**ZNF618 – Uncharacterized protein in Gallus gallus**

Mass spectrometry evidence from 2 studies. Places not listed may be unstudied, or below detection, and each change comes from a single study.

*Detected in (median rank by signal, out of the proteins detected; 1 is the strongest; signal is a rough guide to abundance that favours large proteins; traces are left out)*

  chondrogenic micromass culture [#3700 of 5900 (1 study)]
  midbrain [#3700 of 5800 (1 study)]

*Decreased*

  day 15 vs day 1 of chondrogenic culture, in chondrogenic micromass cultures from chicken embryonic limb bud chondroprogenitor cells: quantified only in Day 1 (n=3)
  day 6 vs day 1 of chondrogenic culture, in chondrogenic micromass cultures from chicken embryonic limb bud chondroprogenitor cells: 2.7× (n=3)